TCDM_08618 – poly(A)-specific ribonuclease in Trypanosoma cruzi

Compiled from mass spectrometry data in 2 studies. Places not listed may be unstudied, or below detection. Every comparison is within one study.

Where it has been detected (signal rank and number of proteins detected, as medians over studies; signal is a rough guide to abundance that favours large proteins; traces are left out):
- cultured cells  #1300 of 3400 (2 studies, 910 to 1700)
- cultured cells (Trypanosoma cruzi with Rattus norvegicus)  #1700 of 3100 (1 study)

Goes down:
- Trypanosoma cruzi Sylvio X10 metacyclic trypomastigotes purified from culture vs Trypanosoma cruzi Sylvio X10 epimastigotes from axenic culture | metacyclic trypomastigotes vs epimastigotes | 1.3-fold (n=4)
- Trypanosoma cruzi Sylvio X10 cell culture-derived trypomastigotes from infected H9-C2 cardiomyocyte cultures vs Trypanosoma cruzi Sylvio X10 epimastigotes from axenic culture | cell-derived trypomastigotes vs epimastigotes | 1.4-fold (n=4)